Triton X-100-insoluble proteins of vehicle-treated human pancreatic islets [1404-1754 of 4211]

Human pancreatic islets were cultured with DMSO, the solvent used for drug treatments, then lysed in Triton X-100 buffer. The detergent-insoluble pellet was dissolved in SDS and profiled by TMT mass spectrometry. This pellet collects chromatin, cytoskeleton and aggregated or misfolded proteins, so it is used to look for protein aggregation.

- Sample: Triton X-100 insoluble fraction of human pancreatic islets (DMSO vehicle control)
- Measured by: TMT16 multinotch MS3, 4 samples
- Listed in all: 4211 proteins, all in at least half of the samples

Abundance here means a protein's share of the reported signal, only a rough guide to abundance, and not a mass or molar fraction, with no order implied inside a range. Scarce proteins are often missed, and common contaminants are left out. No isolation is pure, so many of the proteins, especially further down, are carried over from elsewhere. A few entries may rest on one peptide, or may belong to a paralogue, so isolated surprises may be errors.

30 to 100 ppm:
- Alpha-2-macroglobulin (A2M) [P01023]
- Palmitoyl-protein thioesterase ABHD10, mitochondrial (ABHD10) [Q9NUJ1]
- 3-ketoacyl-CoA thiolase, mitochondrial (ACAA2) [P42765]
- Complex I assembly factor ACAD9, mitochondrial (ACAD9) [Q9H845]
- All-trans-retinol dehydrogenase [NAD(+)] ADH1B (ADH1B) [P00325]
- Protein argonaute-2 (AGO2) [Q9UKV8]
- GTP:AMP phosphotransferase AK3, mitochondrial (AK3) [Q9UIJ7]
- A-kinase anchor protein 9 (AKAP9) [Q99996]
- Delta-1-pyrroline-5-carboxylate synthase (ALDH18A1) [P54886]
- Aldehyde dehydrogenase family 3 member A2 (ALDH3A2) [P51648]
- 4-trimethylaminobutyraldehyde dehydrogenase (ALDH9A1) [P49189]
- Ankyrin-2 (ANK2) [Q01484]
- Aminopeptidase N (ANPEP) [P15144]
- Serum amyloid P-component (APCS) [P02743]
- Adenine phosphoribosyltransferase (APRT) [P07741]
- Coatomer subunit delta (ARCN1) [P48444]
- Rho GTPase-activating protein 1 (ARHGAP1) [Q07960]
- Rho guanine nucleotide exchange factor 16 (ARHGEF16) [Q5VV41]
- AT-rich interactive domain-containing protein 1A (ARID1A) [O14497]
- ADP-ribosylation factor-like protein 1 (ARL1) [P40616]
- ADP-ribosylation factor-like protein 8B (ARL8B) [Q9NVJ2]
- Armadillo repeat-containing X-linked protein 3 (ARMCX3) [Q9UH62]
- Set1/Ash2 histone methyltransferase complex subunit ASH2 (ASH2L) [Q9UBL3]
- Outer mitochondrial transmembrane helix translocase (ATAD1) [Q8NBU5]
- Endoplasmic reticulum transmembrane helix translocase (ATP13A1) [Q9HD20]
- Sarcoplasmic/endoplasmic reticulum calcium ATPase 3 (ATP2A3) [Q93084]
- ATP synthase peripheral stalk subunit d, mitochondrial (ATP5PD) [O75947]
- BAG family molecular chaperone regulator 3 (BAG3) [O95817]
- Flavin reductase (NADPH) (BLVRB) [P30043]
- Biorientation of chromosomes in cell division protein 1-like 1 (BOD1L1) [Q8NFC6]
- Bromodomain-containing protein 1 (BRD1) [O95696]
- Bromodomain-containing protein 4 (BRD4) [O60885]
- Bromodomain-containing protein 7 (BRD7) [Q9NPI1]
- Leydig cell tumor 10 kDa protein homolog (C19orf53) [Q9UNZ5]
- Complement C4-A (C4A) [P0C0L4]
- Calcium-dependent secretion activator 1 (CADPS) [Q9ULU8]
- Calumenin (CALU) [O43852]
- Calcium/calmodulin-dependent protein kinase type II subunit beta (CAMK2B) [Q13554]
- Coiled-coil domain-containing protein 171 (CCDC171) [Q6TFL3]
- Cyclin-Y (CCNY) [Q8ND76]
- T-complex protein 1 subunit eta (CCT7) [Q99832]
- Platelet glycoprotein 4 (CD36) [P16671]
- Centromere protein C (CENPC) [Q03188]
- Centrosomal protein of 120 kDa (CEP120) [Q8N960]
- Centrosomal protein of 135 kDa (CEP135) [Q66GS9]
- Centrosomal protein of 57 kDa (CEP57) [Q86XR8]
- Centrosomal protein of 89 kDa (CEP89) [Q96ST8]
- Cilia- and flagella-associated protein 100 (CFAP100) [Q494V2]
- Cofilin-2 (CFL2) [Q9Y281]
- Chromosome alignment-maintaining phosphoprotein 1 (CHAMP1) [Q96JM3]
- Charged multivesicular body protein 4b (CHMP4B) [Q9H444]
- Creatine kinase U-type, mitochondrial (CKMT1A) [P12532]
- UMP-CMP kinase (CMPK1) [P30085]
- Collagen alpha-1(V) chain (COL5A1) [P20908]
- Catechol O-methyltransferase (COMT) [P21964]
- Coatomer subunit beta (COPB1) [P53618]
- Coactosin-like protein (COTL1) [Q14019]
- Cytochrome c oxidase subunit 6B1 (COX6B1) [P14854]
- Mast cell carboxypeptidase A (CPA3) [P15088]
- Copine-3 (CPNE3) [O75131]
- Cleavage and polyadenylation specificity factor subunit 6 (CPSF6) [Q16630]
- Carnitine O-palmitoyltransferase 2, mitochondrial (CPT2) [P23786]
- Alpha-crystallin B chain (CRYAB) [P02511]
- Cold shock domain-containing protein E1 (CSDE1) [O75534]
- Casein kinase I isoform delta (CSNK1D) [P48730]
- Cystatin-B (CSTB) [P04080]
- Cleavage stimulation factor subunit 2 (CSTF2) [P33240]
- C-terminal-binding protein 1 (CTBP1) [Q13363]
- Beta-catenin-like protein 1 (CTNNBL1) [Q8WYA6]
- Chymotrypsinogen B2 (CTRB2) [Q6GPI1]
- Cathepsin B (CTSB) [P07858]
- NADH-cytochrome b5 reductase 1 (CYB5R1) [Q9UHQ9]
- Death-associated protein kinase 1 (DAPK1) [P53355]
- DDB1- and CUL4-associated factor 13 (DCAF13) [Q9NV06]
- Dynactin subunit 2 (DCTN2) [Q13561]
- ATP-dependent RNA helicase DDX3Y (DDX3Y) [O15523]
- ATP-dependent RNA helicase DDX51 (DDX51) [Q8N8A6]
- Probable ATP-dependent RNA helicase DDX56 (DDX56) [Q9NY93]
- Dimethyladenosine transferase (DIMT1) [Q9UNQ2]
- Disco-interacting protein 2 homolog A (DIP2A) [Q14689]
- Disks large homolog 1 (DLG1) [Q12959]
- DnaJ homolog subfamily B member 11 (DNAJB11) [Q9UBS4]
- DnaJ homolog subfamily C member 11 (DNAJC11) [Q9NVH1]
- Dedicator of cytokinesis protein 7 (DOCK7) [Q96N67]
- Protein dpy-30 homolog (DPY30) [Q9C005]
- Elongation factor 1-delta (EEF1D) [P29692]
- Eukaryotic translation elongation factor 1 epsilon-1 (EEF1E1) [O43324]
- EH domain-binding protein 1 (EHBP1) [Q8NDI1]
- Histone-lysine N-methyltransferase EHMT1 (EHMT1) [Q9H9B1]
- Eukaryotic translation initiation factor 2 subunit 3 (EIF2S3) [P41091]
- Eukaryotic translation initiation factor 3 subunit E (EIF3E) [P60228]
- Eukaryotic translation initiation factor 4E (EIF4E) [P06730]
- Eukaryotic translation initiation factor 4 gamma 2 (EIF4G2) [P78344]
- Elongin-C (ELOC) [Q15369]
- Protein 4.1 (EPB41) [P11171]
- Band 4.1-like protein 1 (EPB41L1) [Q9H4G0]
- Band 4.1-like protein 5 (EPB41L5) [Q9HCM4]
- Epithelial cell adhesion molecule (EPCAM) [P16422]
- Epoxide hydrolase 1 (EPHX1) [P07099]
- Erlin-1 (ERLIN1) [O75477]
- S-formylglutathione hydrolase (ESD) [P10768]
- Extended synaptotagmin-1 (ESYT1) [Q9BSJ8]
- Exosome complex component 10 (EXOSC10) [Q01780]
- Exosome complex component RRP41 (EXOSC4) [Q9NPD3]
- Exosome complex component MTR3 (EXOSC6) [Q5RKV6]
- Exosome complex component RRP42 (EXOSC7) [Q15024]
- Ezrin (EZR) [P15311]
- Fatty acid-binding protein 5 (FABP5) [Q01469]
- Protein NOXP20 (FAM114A1) [Q8IWE2]
- FERM, ARHGEF and pleckstrin domain-containing protein 2 (FARP2) [O94887]
- Peptidyl-prolyl cis-trans isomerase FKBP4 (FKBP4) [Q02790]
- Fibronectin type-III domain-containing protein 3A (FNDC3A) [Q9Y2H6]
- Fos-related antigen 2 (FOSL2) [P15408]
- Fascin (FSCN1) [Q16658]
- Stalled ribosome sensor GCN1 (GCN1) [Q92616]
- ATPase GET3 (GET3) [O43681]
- Glutamine--fructose-6-phosphate aminotransferase [isomerizing] 1 (GFPT1) [Q06210]
- GRB10-interacting GYF protein 2 (GIGYF2) [Q6Y7W6]
- mRNA export factor GLE1 (GLE1) [Q53GS7]
- Golgi-associated plant pathogenesis-related protein 1 (GLIPR2) [Q9H4G4]
- Guanine nucleotide-binding protein G(I)/G(S)/G(O) subunit gamma-7 (GNG7) [O60262]
- N-acetylglucosamine-1-phosphotransferase subunit gamma (GNPTG) [Q9UJJ9]
- Golgin subfamily A member 2 (GOLGA2) [Q08379]
- Golgin subfamily A member 4 (GOLGA4) [Q13439]
- Glycerol-3-phosphate dehydrogenase, mitochondrial (GPD2) [P43304]
- G-protein-signaling modulator 1 (GPSM1) [Q86YR5]
- Glutathione peroxidase 1 (GPX1) [P07203]
- Glutathione peroxidase 3 (GPX3) [P22352]
- Glutathione S-transferase Mu 3 (GSTM3) [P21266]
- General transcription factor 3C polypeptide 1 (GTF3C1) [Q12789]
- General transcription factor 3C polypeptide 4 (GTF3C4) [Q9UKN8]
- Glycogenin-1 (GYG1) [P46976]
- Histone H2A type 2-C (H2AC20) [Q16777]
- Huntingtin-interacting protein 1-related protein (HIP1R) [O75146]
- Hexokinase-1 (HK1) [P19367]
- Heme oxygenase 1 (HMOX1) [P09601]
- Estradiol 17-beta-dehydrogenase 11 (HSD17B11) [Q8NBQ5]
- Peroxisomal multifunctional enzyme type 2 (HSD17B4) [P51659]
- Hydroxysteroid dehydrogenase-like protein 2 (HSDL2) [Q6YN16]
- Heat shock protein 105 kDa (HSPH1) [Q92598]
- Islet amyloid polypeptide (IAPP) [P10997]
- Isoleucine--tRNA ligase, cytoplasmic (IARS1) [P41252]
- Isocitrate dehydrogenase [NADP] cytoplasmic (IDH1) [O75874]
- Gamma-interferon-inducible protein 16 (IFI16) [Q16666]
- Integrator complex subunit 5 (INTS5) [Q6P9B9]
- Pre-mRNA-splicing factor ISY1 homolog (ISY1) [Q9ULR0]
- T-cell immunomodulatory protein (ITFG1) [Q8TB96]
- Protein ITPRID2 (ITPRID2) [P28290]
- Histone acetyltransferase KAT6B (KAT6B) [Q8WYB5]
- Histone acetyltransferase KAT7 (KAT7) [O95251]
- Histone acetyltransferase KAT8 (KAT8) [Q9H7Z6]
- Alpha-ketoglutarate dehydrogenase component 4 (KGD4) [P82909]
- Kinesin-like protein KIF2A (KIF2A) [O00139]
- Importin subunit alpha-5 (KPNA1) [P52294]
- Protein KRI1 homolog (KRI1) [Q8N9T8]
- Laminin subunit alpha-2 (LAMA2) [P24043]
- Laminin subunit alpha-5 (LAMA5) [O15230]
- Ragulator complex protein LAMTOR4 (LAMTOR4) [Q0VGL1]
- La-related protein 1 (LARP1) [Q6PKG0]
- La-related protein 4B (LARP4B) [Q92615]
- RNA polymerase-associated protein LEO1 (LEO1) [Q8WVC0]
- Galectin-9 (LGALS9) [O00182]
- Leucine-rich repeat and calponin homology domain-containing protein 4 (LRCH4) [O75427]
- Leucine-rich repeat flightless-interacting protein 2 (LRRFIP2) [Q9Y608]
- Protein LSM14 homolog A (LSM14A) [Q8ND56]
- Cell growth-regulating nucleolar protein (LYAR) [Q9NX58]
- Leucine zipper putative tumor suppressor 3 (LZTS3) [O60299]
- Amine oxidase [flavin-containing] A (MAOA) [P21397]
- Microtubule-associated protein 4 (MAP4) [P27816]
- MAP7 domain-containing protein 1 (MAP7D1) [Q3KQU3]
- Serine/threonine-protein kinase MARK1 (MARK1) [Q9P0L2]
- Methyl-CpG-binding domain protein 2 (MBD2) [Q9UBB5]
- Malate dehydrogenase, cytoplasmic (MDH1) [P40925]
- Nuclear protein MDM1 (MDM1) [Q8TC05]
- Menin (MEN1) [O00255]
- Malectin (MLEC) [Q14165]
- Myeloid leukemia factor 2 (MLF2) [Q15773]
- Multiple myeloma tumor-associated protein 2 (MMTAG2) [Q9BU76]
- Double-strand break repair protein MRE11 (MRE11) [P49959]
- Small ribosomal subunit protein uS12m (MRPS12) [O15235]
- Metastasis-associated protein MTA1 (MTA1) [Q13330]
- Mitochondrial carrier homolog 1 (MTCH1) [Q9NZJ7]
- Protein LYRIC (MTDH) [Q86UE4]
- Nucleosome assembly protein 1-like 1 (NAP1L1) [P55209]
- Asparaginyl-tRNA synthetase (NARS2) [Q96I59]
- Nuclear cap-binding protein subunit 2 (NCBP2) [P52298]
- Nucleoporin NDC1 (NDC1) [Q9BTX1]
- NADH dehydrogenase [ubiquinone] 1 alpha subcomplex subunit 13 (NDUFA13) [Q9P0J0]
- NADH-ubiquinone oxidoreductase 75 kDa subunit, mitochondrial (NDUFS1) [P28331]
- NADH dehydrogenase [ubiquinone] iron-sulfur protein 2, mitochondrial (NDUFS2) [O75306]
- NADH dehydrogenase [ubiquinone] flavoprotein 1, mitochondrial (NDUFV1) [P49821]
- Protein Niban 2 (NIBAN2) [Q96TA1]
- Nipped-B-like protein (NIPBL) [Q6KC79]
- NF-kappa-B-repressing factor (NKRF) [O15226]
- Neurolysin, mitochondrial (NLN) [Q9BYT8]
- Nucleoside diphosphate kinase 3 (NME3) [Q13232]
- NAD(P) transhydrogenase, mitochondrial (NNT) [Q13423]
- Nucleolar protein 16 (NOP16) [Q9Y3C1]
- Puromycin-sensitive aminopeptidase (NPEPPS) [P55786]
- Nephronectin (NPNT) [Q6UXI9]
- Neuronal pentraxin-2 (NPTX2) [P47972]
- Ribosome biogenesis protein NSA2 homolog (NSA2) [O95478]
- FMR1-interacting protein NUFIP2 (NUFIP2) [Q7Z417]
- Nucleoporin NUP188 (NUP188) [Q5SRE5]
- Nucleoporin NUP35 (NUP35) [Q8NFH5]
- Oxysterol-binding protein-related protein 8 (OSBPL8) [Q9BZF1]
- Oligosaccharyltransferase complex subunit OSTC (OSTC) [Q9NRP0]
- Proliferation-associated protein 2G4 (PA2G4) [Q9UQ80]
- RNA polymerase II-associated factor 1 homolog (PAF1) [Q8N7H5]
- Platelet-activating factor acetylhydrolase IB subunit beta (PAFAH1B1) [P43034]
- Protein PALS2 (PALS2) [Q9NZW5]
- Bifunctional 3'-phosphoadenosine 5'-phosphosulfate synthase 2 (PAPSS2) [O95340]
- PAX3- and PAX7-binding protein 1 (PAXBP1) [Q9Y5B6]
- PEST proteolytic signal-containing nuclear protein (PCNP) [Q8WW12]
- Programmed cell death protein 4 (PDCD4) [Q53EL6]
- Programmed cell death 6-interacting protein (PDCD6IP) [Q8WUM4]
- Platelet-derived growth factor receptor beta (PDGFRB) [P09619]
- Protein disulfide-isomerase A2 (PDIA2) [Q13087]
- Protein disulfide-isomerase A4 (PDIA4) [P13667]
- [Pyruvate dehydrogenase (acetyl-transferring)] kinase isozyme 3, mitochondrial (PDK3) [Q15120]
- PDZ and LIM domain protein 7 (PDLIM7) [Q9NR12]
- PDZ domain-containing protein 2 (PDZD2) [O15018]
- Peroxisomal membrane protein PEX14 (PEX14) [O75381]
- ATP-dependent 6-phosphofructokinase, platelet type (PFKP) [Q01813]
- Profilin-2 (PFN2) [P35080]
- 14 kDa phosphohistidine phosphatase (PHPT1) [Q9NRX4]
- Procollagen-lysine,2-oxoglutarate 5-dioxygenase 1 (PLOD1) [Q02809]
- Plastin-3 (PLS3) [P13797]
- Calcium-independent phospholipase A2-gamma (PNPLA8) [Q9NP80]
- Pogo transposable element with ZNF domain (POGZ) [Q7Z3K3]
- DNA-directed RNA polymerase I subunit RPA49 (POLR1E) [Q9GZS1]
- DNA-directed RNA polymerase I subunit RPA43 (POLR1F) [Q3B726]
- DNA-directed RNA polymerases I, II, and III subunit RPABC2 (POLR2F) [P61218]
- Liprin-beta-1 (PPFIBP1) [Q86W92]
- Serine/threonine-protein phosphatase 2A catalytic subunit alpha isoform (PPP2CA) [P67775]
- PRA1 family protein 2 (PRAF2) [O60831]
- Peroxiredoxin-4 (PRDX4) [Q13162]
- Prolargin (PRELP) [P51888]
- cAMP-dependent protein kinase catalytic subunit alpha (PRKACA) [P17612]
- Interferon-inducible double-stranded RNA-dependent protein kinase activator A (PRKRA) [O75569]
- Pre-mRNA-splicing factor 38A (PRPF38A) [Q8NAV1]
- Protein PRRC2A (PRRC2A) [P48634]
- Protein PRRC2C (PRRC2C) [Q9Y520]
- Proteasome subunit alpha type-1 (PSMA1) [P25786]
- Proteasome subunit alpha type-3 (PSMA3) [P25788]
- Proteasome subunit alpha type-4 (PSMA4) [P25789]
- Proteasome subunit alpha type-7 (PSMA7) [O14818]
- 26S proteasome regulatory subunit 4 (PSMC1) [P62191]
- 26S proteasome regulatory subunit 6B (PSMC4) [P43686]
- 26S proteasome regulatory subunit 8 (PSMC5) [P62195]
- 26S proteasome non-ATPase regulatory subunit 6 (PSMD6) [Q15008]
- 26S proteasome non-ATPase regulatory subunit 7 (PSMD7) [P51665]
- 26S proteasome non-ATPase regulatory subunit 8 (PSMD8) [P48556]
- Polypyrimidine tract-binding protein 2 (PTBP2) [Q9UKA9]
- Ras-related protein Rab-18 (RAB18) [Q9NP72]
- Ras-related protein Rab-35 (RAB35) [Q15286]
- Ras-related protein Rab-6A (RAB6A) [P20340]
- Arginine--tRNA ligase, cytoplasmic (RARS1) [P54136]
- Ribonucleoprotein PTB-binding 1 (RAVER1) [Q8IY67]
- Retinoblastoma-binding protein 5 (RBBP5) [Q15291]
- RNA binding protein fox-1 homolog 2 (RBFOX2) [O43251]
- RNA-binding protein 34 (RBM34) [P42696]
- Protein RCC2 (RCC2) [Q9P258]
- Retinol dehydrogenase 11 (RDH11) [Q8TC12]
- Rho-related GTP-binding protein RhoC (RHOC) [P08134]
- E3 ubiquitin-protein ligase RING1 (RING1) [Q06587]
- Ribosomal oxygenase 1 (RIOX1) [Q9H6W3]
- Replication protein A 70 kDa DNA-binding subunit (RPA1) [P27694]
- Regulation of nuclear pre-mRNA domain-containing protein 2 (RPRD2) [Q5VT52]
- Small ribosomal subunit protein eS4, Y isoform 1 (RPS4Y1) [P22090]
- Ribosomal protein S6 kinase alpha-3 (RPS6KA3) [P51812]
- Ribosomal RNA processing protein 1 homolog B (RRP1B) [Q14684]
- Protein S100-A10 (S100A10) [P60903]
- SAP30-binding protein (SAP30BP) [Q9UHR5]
- SR-related and CTD-associated factor 4 (SCAF4) [O95104]
- Saccharopine dehydrogenase-like oxidoreductase (SCCPDH) [Q8NBX0]
- Secretogranin-3 (SCG3) [Q8WXD2]
- Scinderin (SCIN) [Q9Y6U3]
- Succinate dehydrogenase [ubiquinone] flavoprotein subunit, mitochondrial (SDHA) [P31040]
- Signal peptidase complex catalytic subunit SEC11A (SEC11A) [P67812]
- Protein transport protein Sec24D (SEC24D) [O94855]
- Sentrin-specific protease 1 (SENP1) [Q9P0U3]
- Sentrin-specific protease 3 (SENP3) [Q9H4L4]
- Septin-2 (SEPTIN2) [Q15019]
- Septin-7 (SEPTIN7) [Q16181]
- Serine hydroxymethyltransferase, mitochondrial (SHMT2) [P34897]
- Superkiller complex protein 8 (SKIC8) [Q9GZS3]
- Mitochondrial 2-oxoglutarate/malate carrier protein (SLC25A11) [Q02978]
- Survival motor neuron protein (SMN1) [Q16637]
- Sphingomyelin phosphodiesterase 4 (SMPD4) [Q9NXE4]
- Beta-1-syntrophin (SNTB1) [Q13884]
- Sorting nexin-3 (SNX3) [O60493]
- SPATS2-like protein (SPATS2L) [Q9NUQ6]
- Msx2-interacting protein (SPEN) [Q96T58]
- Signal recognition particle receptor subunit alpha (SRPRA) [P08240]
- Hsc70-interacting protein (ST13) [P50502]
- Double-stranded RNA-binding protein Staufen homolog 1 (STAU1) [O95793]
- Dolichyl-diphosphooligosaccharide--protein glycosyltransferase subunit STT3A (STT3A) [P46977]
- Syntaxin-17 (STX17) [P56962]
- Syntaxin-binding protein 1 (STXBP1) [P61764]
- Activated RNA polymerase II transcriptional coactivator p15 (SUB1) [P53999]
- Protein SGT1 homolog (SUGT1) [Q9Y2Z0]
- Surfeit locus protein 6 (SURF6) [O75683]
- Transcription initiation factor TFIID subunit 4 (TAF4) [O00268]
- F-box-like/WD repeat-containing protein TBL1XR1 (TBL1XR1) [Q9BZK7]
- Transducin beta-like protein 2 (TBL2) [Q9Y4P3]
- Transcription elongation regulator 1 (TCERG1) [O14776]
- Transcription factor 20 (TCF20) [Q9UGU0]
- V-type proton ATPase 116 kDa subunit a 3 (TCIRG1) [Q13488]
- Mitochondrial import inner membrane translocase subunit TIM44 (TIMM44) [O43615]
- Delta(14)-sterol reductase TM7SF2 (TM7SF2) [O76062]
- Transmembrane 9 superfamily member 3 (TM9SF3) [Q9HD45]
- Voltage-gated chloride channel TMC4 (TMC4) [Q7Z404]
- Transmembrane and coiled-coil domain protein 3 (TMCC3) [Q9ULS5]
- Transmembrane emp24 domain-containing protein 2 (TMED2) [Q15363]
- Transmembrane emp24 domain-containing protein 4 (TMED4) [Q7Z7H5]
- Transmembrane emp24 domain-containing protein 9 (TMED9) [Q9BVK6]
- Transmembrane protein 135 (TMEM135) [Q86UB9]
- Thiol S-methyltransferase TMT1A (TMT1A) [Q9H8H3]
- TOM1-like protein 2 (TOM1L2) [Q6ZVM7]
- Mitochondrial import receptor subunit TOM5 homolog (TOMM5) [Q8N4H5]
- TOX high mobility group box family member 4 (TOX4) [O94842]
- Transformation/transcription domain-associated protein (TRRAP) [Q9Y4A5]
- Translocator protein (TSPO) [P30536]
- E3 UFM1-protein ligase 1 (UFL1) [O94874]
- Protein unc-45 homolog A (UNC45A) [Q9H3U1]
- Cytochrome b-c1 complex subunit 9 (UQCR10) [Q9UDW1]
- Upstream stimulatory factor 2 (USF2) [Q15853]
- Ubiquitin carboxyl-terminal hydrolase 10 (USP10) [Q14694]
- Something about silencing protein 10 (UTP3) [Q9NQZ2]
- U3 small nucleolar RNA-associated protein 4 homolog (UTP4) [Q969X6]
- Vesicle-associated membrane protein 2 (VAMP2) [P63027]
- Versican core protein (VCAN) [P13611]
- Vacuolar protein sorting-associated protein 29 (VPS29) [Q9UBQ0]
- von Willebrand factor A domain-containing protein 5B2 (VWA5B2) [Q8N398]
- WD repeat-containing protein 46 (WDR46) [O15213]
- WD repeat-containing protein 82 (WDR82) [Q6UXN9]
- Pre-mRNA-splicing factor SYF1 (XAB2) [Q9HCS7]
- Exportin-1 (XPO1) [O14980]
- 5'-3' exoribonuclease 2 (XRN2) [Q9H0D6]
- Tyrosine--tRNA ligase, cytoplasmic (YARS1) [P54577]
- YEATS domain-containing protein 4 (YEATS4) [O95619]
- ATP-dependent zinc metalloprotease YME1L1 (YME1L1) [Q96TA2]
- Zinc finger and BTB domain-containing protein 20 (ZBTB20) [Q9HC78]
- Zinc finger and BTB domain-containing protein 21 (ZBTB21) [Q9ULJ3]
- Zinc finger C2HC domain-containing protein 1A (ZC2HC1A) [Q96GY0]
- Zinc finger matrin-type protein 2 (ZMAT2) [Q96NC0]
- BUB3-interacting and GLEBS motif-containing protein ZNF207 (ZNF207) [O43670]
- Zinc finger protein 22 (ZNF22) [P17026]
- Zinc finger protein 512B (ZNF512B) [Q96KM6]
- Zinc finger protein 687 (ZNF687) [Q8N1G0]